**Homo sapiens METRNL (Meteorin-like protein) [Q641Q3]**

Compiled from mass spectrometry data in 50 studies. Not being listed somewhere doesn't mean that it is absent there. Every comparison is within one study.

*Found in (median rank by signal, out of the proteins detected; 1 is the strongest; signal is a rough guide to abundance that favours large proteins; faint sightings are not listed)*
  lens capsule  no. 140 of 680 (2 studies, 130 to 150)
  vitreous humor  no. 390 of 640 (1 study)
  meninges  no. 1100 of 3100 (1 study)
  NP/inner annulus fibrosus  no. 630 of 990 (1 study)
  cerebrospinal fluid  no. 720 of 1200 (7 studies, 620 to 910)
  aortic valve  no. 1300 of 3800 (1 study)
  occipital artery  no. 1800 of 4200 (1 study)
  sonicate fluid  no. 1500 of 2700 (1 study)
  temporal artery  no. 2300 of 4200 (1 study)
  cerebral organoids  no. 3200 of 7800 (1 study)
  retinal pigment epithelium  no. 3100 of 7100 (1 study)
  carotid atherosclerotic plaque  no. 2500 of 4400 (1 study)
  thoracic aorta  no. 3300 of 6800 (1 study)
  iPSC-derived cardiac cells  no. 3300 of 6800 (1 study)
  stratum corneum  no. 2400 of 3500 (1 study)
  anterior lens capsule  no. 3100 of 5500 (1 study)
  iPSC-derived cardioids  no. 3200 of 4600 (1 study)
  NCI-H660 cells  no. 4600 of 9500 (1 study)
  iPSC-derived retinal pigment epithelium  no. 4500 of 7600 (1 study)
  cortical organoids  no. 4100 of 6100 (1 study)
  midbrain organoids  no. 4200 of 6300 (1 study)
  lung  no. 5100 of 8800 (1 study)
  microglia  no. 4700 of 7200 (1 study)
  head and neck squamous cell carcinoma tumor  no. 5800 of 9200 (1 study)
  iPSC-derived cardiomyocytes  no. 7100 of 11000 (1 study)

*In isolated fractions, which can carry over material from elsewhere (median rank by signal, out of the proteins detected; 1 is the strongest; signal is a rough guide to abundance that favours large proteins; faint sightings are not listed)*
  colorectal cancer organoids, culture medium  no. 230 of 3700 (1 study)
  WI-26 fibroblasts, culture medium  no. 170 of 2000 (1 study)
  NB-19 cells, culture medium  no. 130 of 750 (1 study)
  Kelly cells, culture medium  no. 130 of 690 (1 study)
  ASC52telo cells, extracellular vesicles  no. 330 of 3700 (1 study)
  HT-29 cells, culture medium  no. 440 of 2200 (1 study)
  LS1034 cells, culture medium  no. 720 of 5700 (1 study)
  HEK293T cells, culture medium  no. 460 of 1600 (1 study)
  stem cells from human exfoliated deciduous teeth, culture medium  no. 580 of 2100 (1 study)
  HS-5 cells, culture medium  no. 560 of 1900 (1 study)

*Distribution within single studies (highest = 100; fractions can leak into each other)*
  NCI-H1437 cells culture medium 100, NCI-H1975 cells culture medium 44, NCI-H23 cells culture medium 6

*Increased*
  10-week cortical organoids differentiated from human induced pluripotent stem cells vs human induced pluripotent stem cells (UCLiOO017-A-1 line) | cortical organoids (IDMA medium) vs undifferentiated iPSCs | quantified only in IDMA organoid (n=3)
  10-week cortical organoids differentiated from human induced pluripotent stem cells vs human induced pluripotent stem cells (UCLiOO017-A-1 line) | cortical organoids (BrainPhys medium) vs undifferentiated iPSCs | quantified only in BrainPhys organoid (n=3)
  human HT-1080 fibrosarcoma cells | elesclomol with CuCl2 vs vehicle (DMSO) | 1.4× (n=3)
  human iPSC-derived cells carrying doxycycline-inducible NGN2, cultured feeder-free | day 7 of neuronal induction vs undifferentiated iPSCs | quantified only in Day 7 neurons (n=3)
  human iPSC-derived cells carrying doxycycline-inducible NGN2, cultured feeder-free | day 14 of neuronal induction vs undifferentiated iPSCs | quantified only in Day 14 neurons (n=3)
  human induced pluripotent stem cells differentiated into keratinocytes in culture | day 17 of differentiation vs day 0 | quantified only in Day 17 (n=5)
  human jejunal enteroids derived from adult stem cells | apical-out suspension culture vs Matrigel culture, both in differentiation medium for 6 days | quantified only in Apical-out enteroids (n=4)
  conditioned medium of immortalized Duchenne muscular dystrophy human myotubes | TGFb1 (20 ng/ml, 5 h) vs untreated, both with control siRNA | 4.3× (n=3)
  conditioned medium of placenta-derived mesenchymal stromal cells from human donors | IL-1β priming vs unprimed | 1.9× (n=3)

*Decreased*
  extracellular vesicles isolated from human amniotic fluid | term vs second trimester gestation | 2.4× (n=6)
  human induced pluripotent stem cells 201B7 vs human dermal fibroblasts HDF1388 in culture | iPSC 201B7 vs parental dermal fibroblasts | quantified only in Fibroblasts (n=3)
  human induced pluripotent stem cells differentiated into keratinocytes in culture | passage 0 vs day 17 of differentiation | quantified only in Day 17 (n=5)
  human induced pluripotent stem cell-derived retinal pigment epithelium monolayers | 12 h after enzymatic dissociation vs undissociated monolayer | 2.3× (n=3)
  human induced pluripotent stem cell-derived retinal pigment epithelium monolayers | 48 h after enzymatic dissociation vs undissociated monolayer | 1.9× (n=3)

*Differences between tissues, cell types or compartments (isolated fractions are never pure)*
  Homo sapiens culture medium | CAF secretome vs colorectal cancer cell secretome | 1.4× higher (n=9)
  Homo sapiens cerebrospinal fluid | extracellular vesicles vs input CSF | 3.6× higher (n=2, technical repeats)